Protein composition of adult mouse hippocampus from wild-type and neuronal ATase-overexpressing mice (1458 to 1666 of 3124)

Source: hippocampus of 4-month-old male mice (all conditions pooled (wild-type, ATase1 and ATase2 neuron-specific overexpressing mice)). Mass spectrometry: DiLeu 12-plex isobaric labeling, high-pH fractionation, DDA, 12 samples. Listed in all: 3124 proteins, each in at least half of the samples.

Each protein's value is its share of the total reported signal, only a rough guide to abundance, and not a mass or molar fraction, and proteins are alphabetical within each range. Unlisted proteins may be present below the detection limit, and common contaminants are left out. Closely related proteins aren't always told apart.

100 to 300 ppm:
• Acetoacetyl-CoA synthetase (Aacs)
• Medium-chain acyl-CoA ligase ACSF2, mitochondrial (Acsf2)
• Fatty acid CoA ligase Acsl3 (Acsl3)
• Aminoacylase-1 (Acy1)
• Disintegrin and metalloproteinase domain-containing protein 23 (Adam23)
• Adhesion G protein-coupled receptor B3 (Adgrb3)
• Adhesion G protein-coupled receptor L3 (Adgrl3)
• ADP-ribosylhydrolase ARH1 (Adprh)
• 1,5-anhydro-D-fructose reductase (Akr1e2)
• RAC-gamma serine/threonine-protein kinase (Akt3)
• Delta-1-pyrroline-5-carboxylate synthase (Aldh18a1)
• 4-trimethylaminobutyraldehyde dehydrogenase (Aldh9a1)
• Rabankyrin-5 (Ankfy1)
• AP-1 complex subunit beta-1 (Ap1b1)
• ADP-ribosylation factor 5 (Arf5)
• Brefeldin A-inhibited guanine nucleotide-exchange protein 1 (Arfgef1)
• Rho GTPase-activating protein 32 (Arhgap32)
• Rho GTPase-activating protein 44 (Arhgap44)
• Arf-GAP with SH3 domain, ANK repeat and PH domain-containing protein 2 (Asap2)
• Aspartoacylase (Aspa)
• Endoplasmic reticulum transmembrane helix translocase (Atp13a1)
• ATP synthase F(0) complex subunit k, mitochondrial (Atp5mk)
• BCAS3 microtubule associated cell migration factor (Bcas3)
• Branched-chain-amino-acid aminotransferase, cytosolic (Bcat1)
• Bridge-like lipid transfer protein family member 3B (Bltp3b)
• Serine/threonine-protein kinase BRSK2 (Brsk2)
• Complement C1q subcomponent subunit B (C1qb)
• Voltage-dependent N-type calcium channel subunit alpha-1B (Cacna1b)
• Calcyclin-binding protein (Cacybp)
• Calretinin (Calb2)
• Calcium-binding and coiled-coil domain-containing protein 1 (Calcoco1)
• Calcium/calmodulin-dependent protein kinase type 1 (Camk1)
• Calcium/calmodulin-dependent protein kinase type IV (Camk4)
• Cholecystokinin (Cck)
• Chromodomain-helicase-DNA-binding protein 4 (Chd4)
• Chitinase domain-containing protein 1 (Chid1)
• Clathrin interactor 1 (Clint1)
• CAP-Gly domain-containing linker protein 3 (Clip3)
• Citramalyl-CoA lyase, mitochondrial (Clybl)
• CCHC-type zinc finger nucleic acid binding protein (Cnbp)
• Contactin-2 (Cntn2)
• Collagen alpha-1(IV) chain (Col4a1)
• Coatomer subunit beta' (Copb2)
• 2-methoxy-6-polyprenyl-1,4-benzoquinol methylase, mitochondrial (Coq5)
• Copine-7 (Cpne7)
• Oxygen-dependent coproporphyrinogen-III oxidase, mitochondrial (Cpox)
• Carnitine O-palmitoyltransferase 1, liver isoform (Cpt1a)
• Ubiquitin carboxyl-terminal hydrolase CYLD (Cyld)
• Cholesterol 24-hydroxylase (Cyp46a1)
• Small ribosomal subunit protein mS29 (Dap3)
• Lipoamide acyltransferase component of branched-chain alpha-keto acid dehydrogenase complex, mitochondrial (Dbt)
• Diacylglycerol kinase epsilon (Dgke)
• DnaJ homolog subfamily C member 5 (Dnajc5)
• Dedicator of cytokinesis protein 10 (Dock10)
• Destrin (Dstn)
• D-aminoacyl-tRNA deacylase 1 (Dtd1)
• Dystrobrevin alpha (Dtna)
• 116 kDa U5 small nuclear ribonucleoprotein component (Eftud2)
• Echinoderm microtubule-associated protein-like 2 (Eml2)
• Bifunctional epoxide hydrolase 2 (Ephx2)
• ELKS/Rab6-interacting/CAST family member 1 (Erc1)
• Protein FAM171A2 (Fam171a2)
• Phenylalanine--tRNA ligase alpha subunit (Farsa)
• L-fucose kinase (Fcsk)
• Farnesyl pyrophosphate synthase (Fdps)
• Peptidyl-prolyl cis-trans isomerase FKBP3 (Fkbp3)
• Peptidyl-prolyl cis-trans isomerase FKBP8 (Fkbp8)
• Protein flightless-1 homolog (Flii)
• Formin-2 (Fmn2)
• Fibronectin (Fn1)
• Ketosamine-3-kinase (Fn3krp)
• Protein furry homolog (Fry)
• Far upstream element-binding protein 1 (Fubp1)
• Gamma-aminobutyric acid type B receptor subunit 1 (Gabbr1)
• Glutamate decarboxylase 1 (Gad1)
• Galactokinase (Galk1)
• Transcriptional repressor p66-beta (Gatad2b)
• Ganglioside-induced differentiation-associated protein 1 (Gdap1)
• FAD-linked sulfhydryl oxidase ALR (Gfer)
• Guanine nucleotide-binding protein subunit beta-4 (Gnb4)
• COP9 signalosome complex subunit 1 (Gps1)
• Eukaryotic peptide chain release factor GTP-binding subunit ERF3A (Gspt1/Gspt2)
• Guanylate cyclase soluble subunit beta-1 (Gucy1b1)
• Guanylate kinase (Guk1)
• Trifunctional enzyme subunit beta, mitochondrial (Hadhb)
• Hyaluronan and proteoglycan link protein 2 (Hapln2)
• Potassium/sodium hyperpolarization-activated cyclic nucleotide-gated channel 1 (Hcn1)
• Histone deacetylase 11 (Hdac11)
• Hepatic and glial cell adhesion molecule (Hepacam)
• Heterogeneous nuclear ribonucleoprotein A0 (Hnrnpa0)
• Heterogeneous nuclear ribonucleoproteins C1/C2 (Hnrnpc)
• Inactive hydroxysteroid dehydrogenase-like protein 1 (Hsdl1)
• Insulin-degrading enzyme (Ide)
• Integrin-linked kinase-associated serine/threonine phosphatase 2C (Ilkap)
• Integrin alpha-V (Itgav)
• BTB/POZ domain-containing protein KCTD4 (Kctd4)
• Kinesin-like protein KIF3A (Kif3a)
• Kelch-like protein 22 (Klhl22)
• Laminin subunit alpha-1 (Lama1)
• La-related protein 1 (Larp1)
• Lysocardiolipin acyltransferase 1 (Lclat1)
• Dual specificity mitogen-activated protein kinase kinase 4 (Map2k4)
• MAP/microtubule affinity-regulating kinase 3 (Mark3)
• Acyl-coenzyme A thioesterase MBLAC2 (Mblac2)
• Methyl-CpG-binding protein 2 (Mecp2)
• Target of rapamycin complex subunit LST8 (Mlst8)
• Methylmalonyl-CoA mutase, mitochondrial (Mmut)
• Myelin-associated oligodendrocyte basic protein (Mobp)
• Protein MON2 homolog (Mon2)
• Mitochondrial pyruvate carrier 2 (Mpc2)
• 55 kDa erythrocyte membrane protein (Mpp1)
• Large ribosomal subunit protein uL15m (Mrpl15)
• Cytochrome c oxidase subunit 2 (Mtco2)
• Mitochondrial fission regulator 1-like (Mtfr1l)
• C-1-tetrahydrofolate synthase, cytoplasmic (Mthfd1)
• NEDD8-activating enzyme E1 regulatory subunit (Nae1)
• Alpha-soluble NSF attachment protein (Napa)
• Nucleolin (Ncl)
• NADH dehydrogenase [ubiquinone] 1 beta subcomplex subunit 11, mitochondrial (Ndufb11)
• NADH dehydrogenase [ubiquinone] iron-sulfur protein 8, mitochondrial (Ndufs8)
• Adaptin ear-binding coat-associated protein 1 (Necap1)
• Neurolysin, mitochondrial (Nln)
• Nucleoside diphosphate kinase 3 (Nme3)
• 5'(3')-deoxyribonucleotidase, cytosolic type (Nt5c)
• ADP-sugar pyrophosphatase (Nudt5)
• Protein numb homolog (Numb)
• Oxysterol-binding protein-related protein 6 (Osbpl6)
• 3-oxoacyl-[acyl-carrier-protein] synthase, mitochondrial (Oxsm)
• Bifunctional phosphoribosylaminoimidazole carboxylase/phosphoribosylaminoimidazole succinocarboxamide synthetase (Paics)
• 3',5'-cyclic-AMP phosphodiesterase 4A (Pde4a)
• [Pyruvate dehydrogenase (acetyl-transferring)] kinase isozyme 3, mitochondrial (Pdk3)
• 1-phosphatidylinositol 4,5-bisphosphate phosphodiesterase delta-1 (Plcd1)
• Plexin-B2 (Plxnb2)
• DNA-directed RNA polymerase II subunit RPB2 (Polr2b)
• Protein phosphatase 1 regulatory subunit 1A (Ppp1r1a)
• Serine/threonine-protein phosphatase 2A 56 kDa regulatory subunit alpha isoform (Ppp2r5a)
• Calcineurin subunit B type 1 (Ppp3r1)
• Peroxiredoxin-6 (Prdx6)
• cAMP-dependent protein kinase type I-beta regulatory subunit (Prkar1b)
• Proteasome subunit alpha type-7 (Psma7)
• Proteasome subunit beta type-2 (Psmb2)
• 26S proteasome non-ATPase regulatory subunit 13 (Psmd13)
• Focal adhesion kinase 1 (Ptk2)
• Serine/threonine-protein phosphatase 2A activator (Ptpa)
• Receptor-type tyrosine-protein phosphatase delta (Ptprd)
• Poly(U)-binding-splicing factor PUF60 (Puf60)
• Rab11 family-interacting protein 2 (Rab11fip2)
• Ras-related protein Rab-35 (Rab35)
• Geranylgeranyl transferase type-2 subunit beta (Rabggtb)
• E3 SUMO-protein ligase RanBP2 (Ranbp2)
• Rap guanine nucleotide exchange factor 4 (Rapgef4)
• Ras GTPase-activating protein 3 (Rasa3)
• RNA binding protein fox-1 homolog 1 (Rbfox1/Rbfox2)
• RalBP1-associated Eps domain-containing protein 2 (Reps2)
• Regulator of G-protein signaling 7 (Rgs7)
• E3 ubiquitin-protein ligase RNF14 (Rnf14)
• Large ribosomal subunit protein uL22 (Rpl17)
• Large ribosomal subunit protein eL20 (Rpl18a)
• Large ribosomal subunit protein eL28 (Rpl28)
• Large ribosomal subunit protein eL30 (Rpl30)
• Large ribosomal subunit protein eL32 (Rpl32)
• Small ribosomal subunit protein eS10 (Rps10)
• Small ribosomal subunit protein eS26 (Rps26)
• NAD(P)H oxidoreductase RTN4IP1, mitochondrial (Rtn4ip1)
• SEC14-like protein 2 (Sec14l2)
• Splicing factor 1 (Sf1)
• Splicing factor 3B subunit 3 (Sf3b3)
• SHC-transforming protein 3 (Shc3)
• NAD-dependent protein deacylase sirtuin-5, mitochondrial (Sirt5)
• Sickle tail protein (Skt)
• Solute carrier family 2, facilitated glucose transporter member 3 (Slc2a3)
• Electroneutral sodium bicarbonate exchanger 1 (Slc4a8)
• SAFB-like transcription modulator (Sltm)
• Stromal membrane-associated protein 1 (Smap1)
• Small nuclear ribonucleoprotein G (Snrpg)
• Sorting nexin-27 (Snx27)
• Sorbin and SH3 domain-containing protein 1 (Sorbs1)
• Sortilin (Sort1)
• SPARC (Sparc)
• SPARC-like protein 1 (Sparcl1)
• Spermatogenesis-associated protein 2 (Spata2)
• Proto-oncogene tyrosine-protein kinase Src (Src)
• Sorcin (Sri)
• Striatin-interacting protein 1 (Strip1)
• Striatin-3 (Strn3)
• Synaptogyrin-1 (Syngr1)
• Serine/threonine-protein kinase TAO2 (Taok2)
• Teneurin-2 (Tenm2)
• Mitochondrial import inner membrane translocase subunit Tim10 (Timm10)
• Mitochondrial import inner membrane translocase subunit Tim29 (Timm29)
• Transmembrane protein 9B (Tmem9b)
• Tropomodulin-2 (Tmod2)
• Protein disulfide-isomerase TMX3 (Tmx3)
• CCA tRNA nucleotidyltransferase 1, mitochondrial (Trnt1)
• TSC22 domain family protein 2 (Tsc22d2)
• Translin-associated protein X (Tsnax)
• Tubulin--tyrosine ligase-like protein 12 (Ttll12)
• Tubulin alpha-1B chain (Tuba1b/Tuba4a)
• NEDD8-activating enzyme E1 catalytic subunit (Uba3)
• UBX domain-containing protein 6 (Ubxn6)
• Spermatogenesis-defective protein 39 homolog (Vipas39)
• Vacuolar protein sorting-associated protein 26A (Vps26a)
• Vacuolar protein sorting-associated protein 29 (Vps29)
• Actin nucleation-promoting factor WASL (Wasl)
• WD repeat-containing protein 13 (Wdr13)
• WD repeat-containing protein 82 (Wdr82)
• Serine/threonine-protein kinase WNK2 (Wnk2)
• Exportin-1 (Xpo1)
• Tyrosine--tRNA ligase, cytoplasmic (Yars1)